**Human airway cells from uninvolved regions of fibrotic lung compared with non-fibrotic airway cells**

Airway cells were laser-microdissected from formalin-fixed lung sections and analysed by label-free mass spectrometry. The fibrotic samples come from airways in structurally intact regions of lungs with usual interstitial pneumonia, away from honeycomb cysts. These are compared with airways from non-fibrotic lung resected at a distance from tumours. Usual interstitial pneumonia is the scarring pattern of idiopathic pulmonary fibrosis.

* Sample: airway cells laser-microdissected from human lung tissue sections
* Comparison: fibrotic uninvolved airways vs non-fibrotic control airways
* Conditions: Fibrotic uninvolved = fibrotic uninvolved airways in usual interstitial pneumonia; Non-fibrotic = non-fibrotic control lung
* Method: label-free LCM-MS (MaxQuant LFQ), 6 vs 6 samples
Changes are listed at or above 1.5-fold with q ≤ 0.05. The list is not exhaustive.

Of 1529 proteins compared, 119 were higher and 103 lower in “Fibrotic uninvolved” than in “Non-fibrotic”.

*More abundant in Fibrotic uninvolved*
POSTN (Periostin): 11×, 5/6 agree, q=0.04; S100A8 (Protein S100-A8): 9.6×, 6/6 agree, q=0.002; TGFBI (Transforming growth factor-beta-induced protein ig-h3): 7.3×, 6/6 agree, q=0.006; ILF2 (Interleukin enhancer-binding factor 2): 5.1×, 6/6 agree, q=0.0002; DSP (Desmoplakin): 4.9×, 6/6 agree, q=0.009; DEFA3/DEFA1 (Neutrophil defensin 3): 4.5×, 6/6 agree, q=0.002; NPM1 (Nucleophosmin): 4.1×, 6/6 agree, q=0.005; COL6A3 (Collagen alpha-3(VI) chain): 4×, 6/6 agree, q=0.03; COL6A1 (Collagen alpha-1(VI) chain): 3.9×, 5/6 agree, q=0.03; BPIFB1 (BPI fold-containing family B member 1): 3.6×, 6/6 agree, q=0.01; PCYOX1 (Prenylcysteine oxidase 1): 3.6×, 6/6 agree, q=0.005; TMED10 (Transmembrane emp24 domain-containing protein 10): 3.6×, 6/6 agree, q=0.001; RPL14 (Large ribosomal subunit protein eL14): 3×, 6/6 agree, q=0.002; GCA (Grancalcin): 3×, 6/6 agree, q=0.004; PRDX3 (Thioredoxin-dependent peroxide reductase, mitochondrial): 3×, 6/6 agree, q=0.002; FBL (rRNA 2'-O-methyltransferase fibrillarin): 3×, 5/5 agree, q=0.03; SYNGR2 (Synaptogyrin-2): 2.9×, 6/6 agree, q=0.02; COL6A2 (Collagen alpha-2(VI) chain): 2.9×, 5/6 agree, q=0.05; RPN2 (Dolichyl-diphosphooligosaccharide--protein glycosyltransferase subunit 2): 2.9×, 6/6 agree, q=0.003; CKMT1A (Creatine kinase U-type, mitochondrial): 2.9×, 6/6 agree, q=0.005; AP2A1 (AP-2 complex subunit alpha-1): 2.8×, 6/6 agree, q=0.001; JUP (Junction plakoglobin): 2.8×, 6/6 agree, q=0.04; HSD17B4 (Peroxisomal multifunctional enzyme type 2): 2.8×, 6/6 agree, q=0.003; DYNLL1 (Dynein light chain 1, cytoplasmic): 2.6×, 6/6 agree, q=0.009.
IARS1 (Isoleucine--tRNA ligase, cytoplasmic): 2.6×, 6/6 agree, q=0.001; MT-CO2 (Cytochrome c oxidase subunit 2): 2.5×, 6/6 agree, q=0.001; AKR1C1 (Aldo-keto reductase family 1 member C1): 2.4×, 6/6 agree, q=0.009; RPS13 (Small ribosomal subunit protein uS15): 2.4×, 6/6 agree, q=0.0008; ARF1/ARF3 (ADP-ribosylation factor 1): 2.4×, 6/6 agree, q=0.002; SNRPD1 (Small nuclear ribonucleoprotein Sm D1): 2.4×, 6/6 agree, q=0.01; NDUFA9 (NADH dehydrogenase [ubiquinone] 1 alpha subcomplex subunit 9, mitochondrial): 2.3×, 4/4 agree, q=0.02; SEPTIN2 (Septin-2): 2.3×, 6/6 agree, q=0.003; H2AZ2/H2AZ1 (Histone H2A.V): 2.3×, 6/6 agree, q=0.02; ALDH18A1 (Delta-1-pyrroline-5-carboxylate synthase): 2.3×, 6/6 agree, q=0.005; MTCH2 (Mitochondrial carrier homolog 2): 2.2×, 6/6 agree, q=0.002; AKR1B1 (Aldo-keto reductase family 1 member B1): 2.2×, 6/6 agree, q=0.001; RPL34 (Large ribosomal subunit protein eL34): 2.2×, 4/5 agree, q=0.03; ARPC2 (Actin-related protein 2/3 complex subunit 2): 2.2×, 6/6 agree, q=0.01; SLC25A6 (ADP/ATP translocase 3): 2.2×, 5/5 agree, q=0.01; C3 (Complement C3): 2.2×, 6/6 agree, q=0.03; RPL22 (Large ribosomal subunit protein eL22): 2.2×, 6/6 agree, q=0.005; CAND1 (Cullin-associated NEDD8-dissociated protein 1): 2.2×, 6/6 agree, q=0.02; PSMA7/PSMA8 (Proteasome subunit alpha type-7): 2.2×, 6/6 agree, q=0.006; SLC25A13 (Electrogenic aspartate/glutamate antiporter SLC25A13, mitochondrial): 2.2×, 4/4 agree, q=0.02; USP7 (Ubiquitin carboxyl-terminal hydrolase 7): 2.1×, 4/4 agree, q=0.04; IFT122 (Intraflagellar transport protein 122 homolog): 2.1×, 4/4 agree, q=0.02; RAB6A (Ras-related protein Rab-6A): 2.1×, 6/6 agree, q=0.002; DDB1 (DNA damage-binding protein 1): 2.1×, 6/6 agree, q=0.004.
VPS26A (Vacuolar protein sorting-associated protein 26A): 2.1×, 3/3 agree, q=0.02; CSTB (Cystatin-B): 2.1×, 6/6 agree, q=0.02; RPS26/RPS26P11 (Small ribosomal subunit protein eS26): 2.1×, 6/6 agree, q=0.02; RPS15A (Small ribosomal subunit protein uS8): 2.1×, 6/6 agree, q=0.008; RPL27 (Large ribosomal subunit protein eL27): 2.1×, 6/6 agree, q=0.01; PRPF8 (Pre-mRNA-processing-splicing factor 8): 2×, 6/6 agree, q=0.02; SLC25A11 (Mitochondrial 2-oxoglutarate/malate carrier protein): 2×, 6/6 agree, q=0.02; CPNE3 (Copine-3): 2×, 6/6 agree, q=0.001; EEF1B2 (Elongation factor 1-beta): 2×, 6/6 agree, q=0.02; ACTR2 (Actin-related protein 2): 2×, 6/6 agree, q=0.02; RAB2A/RAB2B (Ras-related protein Rab-2A): 1.9×, 6/6 agree, q=0.01; EIF3E (Eukaryotic translation initiation factor 3 subunit E): 1.9×, 5/5 agree, q=0.03; PGM1 (Phosphoglucomutase-1): 1.9×, 6/6 agree, q=0.003; ACADVL (Very long-chain specific acyl-CoA dehydrogenase, mitochondrial): 1.9×, 6/6 agree, q=0.01; RPS3 (Small ribosomal subunit protein uS3): 1.9×, 6/6 agree, q=0.003; GFPT1 (Glutamine--fructose-6-phosphate aminotransferase [isomerizing] 1): 1.9×, 6/6 agree, q=0.02; PRMT1 (Protein arginine N-methyltransferase 1): 1.9×, 6/6 agree, q=0.03; PACSIN2 (Protein kinase C and casein kinase substrate in neurons protein 2): 1.9×, 6/6 agree, q=0.003; EIF3B (Eukaryotic translation initiation factor 3 subunit B): 1.9×, 6/6 agree, q=0.007; RAB3D (Ras-related protein Rab-3D): 1.9×, 6/6 agree, q=0.03; UQCRB (Cytochrome b-c1 complex subunit 7): 1.9×, 6/6 agree, q=0.02; COPB1 (Coatomer subunit beta): 1.8×, 6/6 agree, q=0.01; RPL30 (Large ribosomal subunit protein eL30): 1.8×, 6/6 agree, q=0.02; RAP1B/RAP1A/RAP1BL (Ras-related protein Rap-1b): 1.8×, 6/6 agree, q=0.04.
AP1G1 (AP-1 complex subunit gamma-1): 1.8×, 6/6 agree, q=0.006; MAGT1 (Dolichyl-diphosphooligosaccharide--protein glycosyltransferase subunit MAGT1): 1.8×, 5/5 agree, q=0.02; SNRPD3 (Small nuclear ribonucleoprotein Sm D3): 1.8×, 6/6 agree, q=0.03; DDX3X (ATP-dependent RNA helicase DDX3X): 1.8×, 6/6 agree, q=0.03; TMT1A (Thiol S-methyltransferase TMT1A): 1.8×, 6/6 agree, q=0.02; UQCRFS1/UQCRFS1P1 (Cytochrome b-c1 complex subunit Rieske, mitochondrial): 1.8×, 4/4 agree, q=0.03; AK3 (GTP:AMP phosphotransferase AK3, mitochondrial): 1.7×, 4/4 agree, q=0.04; ARPC1B (Actin-related protein 2/3 complex subunit 1B): 1.7×, 6/6 agree, q=0.008; EIF4A1 (Eukaryotic initiation factor 4A-I): 1.7×, 6/6 agree, q=0.007; RPL18 (Large ribosomal subunit protein eL18): 1.7×, 6/6 agree, q=0.01; ANP32B (Acidic leucine-rich nuclear phosphoprotein 32 family member B): 1.7×, 5/5 agree, q=0.03; RPS20 (Small ribosomal subunit protein uS10): 1.7×, 5/6 agree, q=0.04; ARL6IP5 (PRA1 family protein 3): 1.7×, 6/6 agree, q=0.03; SLC25A5 (ADP/ATP translocase 2): 1.7×, 6/6 agree, q=0.04; EIF4A3 (Eukaryotic initiation factor 4A-III): 1.7×, 6/6 agree, q=0.02; IDH3A (Isocitrate dehydrogenase [NAD] subunit alpha, mitochondrial): 1.7×, 6/6 agree, q=0.005; STAT3 (Signal transducer and activator of transcription 3): 1.7×, 5/5 agree, q=0.01; BUB3 (Mitotic checkpoint protein BUB3): 1.7×, 6/6 agree, q=0.005; CD74 (HLA class II histocompatibility antigen gamma chain): 1.7×, 6/6 agree, q=0.03; RACK1 (Small ribosomal subunit protein RACK1): 1.7×, 6/6 agree, q=0.01; CYB5R3 (NADH-cytochrome b5 reductase 3): 1.6×, 6/6 agree, q=0.02; SERPINB1 (Leukocyte elastase inhibitor): 1.6×, 6/6 agree, q=0.008; UGGT1 (UDP-glucose:glycoprotein glucosyltransferase 1): 1.6×, 5/5 agree, q=0.008; EPHX1 (Epoxide hydrolase 1): 1.6×, 6/6 agree, q=0.03.
ALDH3A1 (Aldehyde dehydrogenase, dimeric NADP-preferring): 1.6×, 6/6 agree, q=0.03; RPS16 (Small ribosomal subunit protein uS9): 1.6×, 6/6 agree, q=0.01; TM9SF1 (Transmembrane 9 superfamily member 1): 1.6×, 3/3 agree, q=0.02; TUFM (Elongation factor Tu, mitochondrial): 1.6×, 6/6 agree, q=0.006; PRPS1 (Ribose-phosphate pyrophosphokinase 1): 1.6×, 6/6 agree, q=0.03; PSMB3 (Proteasome subunit beta type-3): 1.6×, 6/6 agree, q=0.02; SYNCRIP (Heterogeneous nuclear ribonucleoprotein Q): 1.6×, 6/6 agree, q=0.02; HNRNPA3 (Heterogeneous nuclear ribonucleoprotein A3): 1.6×, 6/6 agree, q=0.03; HNRNPH3 (Heterogeneous nuclear ribonucleoprotein H3): 1.6×, 6/6 agree, q=0.03; ACSS1 (Acetyl-coenzyme A synthetase 2-like, mitochondrial): 1.6×, 6/6 agree, q=0.04; HNRNPF (Heterogeneous nuclear ribonucleoprotein F): 1.6×, 6/6 agree, q=0.03; MYO6 (Unconventional myosin-VI): 1.5×, 6/6 agree, q=0.02; PFN1 (Profilin-1): 1.5×, 6/6 agree, q=0.02; CYCS (Cytochrome c): 1.5×, 6/6 agree, q=0.04; RPLP0/RPLP0P6 (Large ribosomal subunit protein uL10): 1.5×, 6/6 agree, q=0.02.

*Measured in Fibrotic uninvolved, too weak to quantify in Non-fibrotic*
COL3A1 (Collagen alpha-1(III) chain): 5/6 replicates; COL8A1 (Collagen alpha-1(VIII) chain): 5/6 replicates; DAD1 (Dolichyl-diphosphooligosaccharide--protein glycosyltransferase subunit DAD1): 6/6 replicates; TARDBP (TAR DNA-binding protein 43): 6/6 replicates; NCKAP1 (Nck-associated protein 1): 5/6 replicates; ARL1 (ADP-ribosylation factor-like protein 1): 5/6 replicates; FBLN2 (Fibulin-2): 5/6 replicates; TECR (Very-long-chain enoyl-CoA reductase): 6/6 replicates.

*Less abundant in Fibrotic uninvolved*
SARG (Specifically androgen-regulated gene protein): 7.5×, 6/6 agree, q=0.004; ITGA3 (Integrin alpha-3): 6.4×, 4/4 agree, q=0.007; LTBP2 (Latent-transforming growth factor beta-binding protein 2): 4.3×, 6/6 agree, q=0.006; CLIC6 (Chloride intracellular channel protein 6): 4.1×, 6/6 agree, q=0.04; LRRFIP1 (Leucine-rich repeat flightless-interacting protein 1): 3.6×, 4/4 agree, q=0.004; HDGF (Hepatoma-derived growth factor): 3.4×, 6/6 agree, q=0.001; HDGFL2 (Hepatoma-derived growth factor-related protein 2): 3.2×, 3/3 agree, q=0.04; C7orf57 (Uncharacterized protein C7orf57): 3×, 3/3 agree, q=0.03.
LMO7 (LIM domain only protein 7): 3×, 6/6 agree, q=0.004; H1-4 (Histone H1.4): 2.9×, 6/6 agree, q=0.0008; TSTD1 (Thiosulfate:glutathione sulfurtransferase): 2.9×, 6/6 agree, q=0.01; HSPB1 (Heat shock protein beta-1): 2.6×, 6/6 agree, q=0.004; LGALS1 (Galectin-1): 2.5×, 6/6 agree, q=0.01; SRRM2 (Serine/arginine repetitive matrix protein 2): 2.5×, 6/6 agree, q=0.002; SYTL1 (Synaptotagmin-like protein 1): 2.5×, 5/5 agree, q=0.005; ACOT1/ACOT2 (Acyl-coenzyme A thioesterase 1): 2.5×, 4/4 agree, q=0.02.
H2AC25/H2AC6/H2AC4 (Histone H2A type 3): 2.4×, 6/6 agree, q=0.004; MIF (Macrophage migration inhibitory factor): 2.4×, 6/6 agree, q=0.003; EVPL (Envoplakin): 2.4×, 5/6 agree, q=0.04; HNRNPM (Heterogeneous nuclear ribonucleoprotein M): 2.4×, 6/6 agree, q=0.001; STARD10 (START domain-containing protein 10): 2.3×, 6/6 agree, q=0.01; SOD1 (Superoxide dismutase [Cu-Zn]): 2.3×, 5/5 agree, q=0.02; CSE1L (Exportin-2): 2.3×, 5/5 agree, q=0.03; MARCKS (Myristoylated alanine-rich C-kinase substrate): 2.3×, 4/4 agree, q=0.01.
RFX2 (DNA-binding protein RFX2): 2.2×, 2/2 agree, q=0.01; WASF2 (Actin-binding protein WASF2): 2.2×, 5/5 agree, q=0.005; FBN1 (Fibrillin-1): 2.2×, 5/6 agree, q=0.04; SARNP (SAP domain-containing ribonucleoprotein): 2.2×, 6/6 agree, q=0.009; DYNC1I2 (Cytoplasmic dynein 1 intermediate chain 2): 2.1×, 6/6 agree, q=0.002; PRKCSH (Glucosidase 2 subunit beta): 2.1×, 6/6 agree, q=0.005; ENAH (Protein enabled homolog): 2.1×, 2/2 agree, q=0.01; GNB1 (Guanine nucleotide-binding protein G(I)/G(S)/G(T) subunit beta-1): 2.1×, 5/5 agree, q=0.002.
PLS1 (Plastin-1): 2.1×, 5/5 agree, q=0.006; ACIN1 (Apoptotic chromatin condensation inducer in the nucleus): 2.1×, 6/6 agree, q=0.02; PPT1 (Palmitoyl-protein thioesterase 1): 2.1×, 4/4 agree, q=0.04; KHDRBS1 (KH domain-containing, RNA-binding, signal transduction-associated protein 1): 2.1×, 6/6 agree, q=0.005; TMSB4X (Thymosin beta-4): 2.1×, 6/6 agree, q=0.02; APEX1 (DNA repair nuclease/redox regulator APEX1): 2×, 6/6 agree, q=0.009; MAP4 (Microtubule-associated protein 4): 2×, 6/6 agree, q=0.005; FBP1 (Fructose-1,6-bisphosphatase 1): 2×, 5/5 agree, q=0.02.
MSN (Moesin): 2×, 6/6 agree, q=0.005; EIF5A/EIF5AL1/EIF5A2 (Eukaryotic translation initiation factor 5A-1): 2×, 6/6 agree, q=0.01; DDAH1 (N(G),N(G)-dimethylarginine dimethylaminohydrolase 1): 2×, 6/6 agree, q=0.03; KHSRP (Far upstream element-binding protein 2): 2×, 6/6 agree, q=0.001; ARL8B (ADP-ribosylation factor-like protein 8B): 2×, 5/5 agree, q=0.005; OSCP1 (Protein OSCP1): 2×, 5/5 agree, q=0.02; CAST (Calpastatin): 2×, 6/6 agree, q=0.03; NUMA1 (Nuclear mitotic apparatus protein 1): 1.9×, 6/6 agree, q=0.007.
DBI (Acyl-CoA-binding protein): 1.9×, 4/4 agree, q=0.02; TALDO1 (Transaldolase): 1.9×, 6/6 agree, q=0.005; ITGB1 (Integrin beta-1): 1.9×, 6/6 agree, q=0.006; KIF21A (Kinesin-like protein KIF21A): 1.9×, 6/6 agree, q=0.03; CIRBP (Cold-inducible RNA-binding protein): 1.9×, 6/6 agree, q=0.002; LRRC47 (Leucine-rich repeat-containing protein 47): 1.9×, 5/5 agree, q=0.002; VAT1 (Synaptic vesicle membrane protein VAT-1 homolog): 1.9×, 6/6 agree, q=0.03; RPS27A/UBA52/UBB/… (Ubiquitin-ribosomal protein eS31 fusion protein): 1.9×, 6/6 agree, q=0.001.
VAMP8 (Vesicle-associated membrane protein 8): 1.8×, 5/5 agree, q=0.01; TYMP (Thymidine phosphorylase): 1.8×, 6/6 agree, q=0.04; H2BC9/H2BC18 (Histone H2B type 1-H): 1.8×, 6/6 agree, q=0.02; TMPO (Lamina-associated polypeptide 2, isoform alpha): 1.8×, 6/6 agree, q=0.008; NHERF1 (Na(+)/H(+) exchange regulatory cofactor NHE-RF1): 1.8×, 5/6 agree, q=0.04; GNG12 (Guanine nucleotide-binding protein G(I)/G(S)/G(O) subunit gamma-12): 1.8×, 6/6 agree, q=0.02; SF3A2 (Splicing factor 3A subunit 2): 1.7×, 4/4 agree, q=0.05; HSPA9 (Stress-70 protein, mitochondrial): 1.7×, 6/6 agree, q=0.005.
SF3B2 (Splicing factor 3B subunit 2): 1.7×, 6/6 agree, q=0.04; CPT1A (Carnitine O-palmitoyltransferase 1, liver isoform): 1.7×, 5/5 agree, q=0.02; SYNE2 (Nesprin-2): 1.7×, 4/4 agree, q=0.04; ALDH9A1 (4-trimethylaminobutyraldehyde dehydrogenase): 1.7×, 6/6 agree, q=0.04; GNAS (Guanine nucleotide-binding protein G(s) subunit alpha isoforms XLas): 1.7×, 4/4 agree, q=0.03; SELENBP1 (Methanethiol oxidase): 1.7×, 6/6 agree, q=0.04; PLIN3 (Perilipin-3): 1.7×, 5/5 agree, q=0.01; MAPK3 (Mitogen-activated protein kinase 3): 1.7×, 5/5 agree, q=0.02.
RBM14 (RNA-binding protein 14): 1.7×, 6/6 agree, q=0.02; UBE2N/UBE2NL (Ubiquitin-conjugating enzyme E2 N): 1.6×, 6/6 agree, q=0.02; SEC22B (Vesicle-trafficking protein SEC22b): 1.6×, 6/6 agree, q=0.008; SPTAN1 (Spectrin alpha chain, non-erythrocytic 1): 1.6×, 6/6 agree, q=0.02; FLNB (Filamin-B): 1.6×, 6/6 agree, q=0.01; HP1BP3 (Heterochromatin protein 1-binding protein 3): 1.6×, 6/6 agree, q=0.03; EHD4 (EH domain-containing protein 4): 1.6×, 6/6 agree, q=0.02; LMNB1 (Lamin-B1): 1.6×, 6/6 agree, q=0.03.
RANBP1 (Ran-specific GTPase-activating protein): 1.6×, 5/5 agree, q=0.03; PGRMC1 (Membrane-associated progesterone receptor component 1): 1.6×, 6/6 agree, q=0.02; G3BP1 (Ras GTPase-activating protein-binding protein 1): 1.6×, 6/6 agree, q=0.01; FUBP1 (Far upstream element-binding protein 1): 1.6×, 6/6 agree, q=0.008; EIF3C/EIF3CL (Eukaryotic translation initiation factor 3 subunit C): 1.6×, 5/5 agree, q=0.03; NIPSNAP2 (Protein NipSnap homolog 2): 1.6×, 6/6 agree, q=0.04; SON (Protein SON): 1.6×, 5/5 agree, q=0.03; CLTA (Clathrin light chain A): 1.6×, 6/6 agree, q=0.03.
HNRNPUL2 (Heterogeneous nuclear ribonucleoprotein U-like protein 2): 1.5×, 6/6 agree, q=0.01; PPP2R1A (Serine/threonine-protein phosphatase 2A 65 kDa regulatory subunit A alpha isoform): 1.5×, 6/6 agree, q=0.02; PPL (Periplakin): 1.5×, 6/6 agree, q=0.02; RHOA (Transforming protein RhoA): 1.5×, 6/6 agree, q=0.02; PPIA (Peptidyl-prolyl cis-trans isomerase A): 1.5×, 6/6 agree, q=0.03.

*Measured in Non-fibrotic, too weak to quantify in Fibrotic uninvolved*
CBR3 (Carbonyl reductase [NADPH] 3): 5/6 replicates; HMGN1 (Non-histone chromosomal protein HMG-14): 5/6 replicates; DDI2 (Protein DDI1 homolog 2): 5/6 replicates; PTMA (Prothymosin alpha): 6/6 replicates; SUN2 (SUN domain-containing protein 2): 5/6 replicates; ENSA (Alpha-endosulfine): 5/6 replicates; IRF2BP2 (Interferon regulatory factor 2-binding protein 2): 5/6 replicates; C6orf132 (Uncharacterized protein C6orf132): 5/6 replicates; STMN1 (Stathmin): 6/6 replicates; AGRN (Agrin): 6/6 replicates.

Periostin, TGFBI and the three collagen VI chains are among the largest increases, together with the neutrophil proteins S100A8 and defensins. Some of this signal may come from surrounding fibrotic matrix or infiltrating neutrophils captured with the airway cells. Control tissue came from cancer-resection margins, not from healthy donors.